# cox4i1l, Cytochrome c oxidase subunit 4, Danio rerio

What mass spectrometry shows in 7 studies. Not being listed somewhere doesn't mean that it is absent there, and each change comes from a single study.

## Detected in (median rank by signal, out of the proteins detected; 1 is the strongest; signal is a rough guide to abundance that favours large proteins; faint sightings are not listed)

- ventricle | #67 of 5000 (1 study)
- atrium | #94 of 5300 (1 study)
- heart | #48 of 1200 (1 study)
- heart atrium | #110 of 830 (1 study)
- liver | #1000 of 5200 (1 study)
- gastrointestinal tract | #1000 of 1700 (1 study)
- larva | #3300 of 6000 (1 study)

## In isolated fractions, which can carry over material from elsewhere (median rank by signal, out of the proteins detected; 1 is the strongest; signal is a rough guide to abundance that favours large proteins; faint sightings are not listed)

- skeletal muscle, mitochondria | #91 of 1100 (1 study)